**EIF3F (Eukaryotic translation initiation factor 3 subunit F), Macaca fascicularis**

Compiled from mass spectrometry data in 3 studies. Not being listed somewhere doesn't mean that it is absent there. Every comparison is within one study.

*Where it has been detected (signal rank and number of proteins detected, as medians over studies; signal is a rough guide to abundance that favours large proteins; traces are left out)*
- liver; rank 1800 of 4300 (1 study)
- cerebral cortex; rank 2200 of 5300 (1 study)
- spinal cord; rank 2600 of 5200 (1 study)

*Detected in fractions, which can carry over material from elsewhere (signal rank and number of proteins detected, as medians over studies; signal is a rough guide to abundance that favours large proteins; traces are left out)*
- cerebral cortex, synaptosomes; rank 2200 of 7900 (1 study)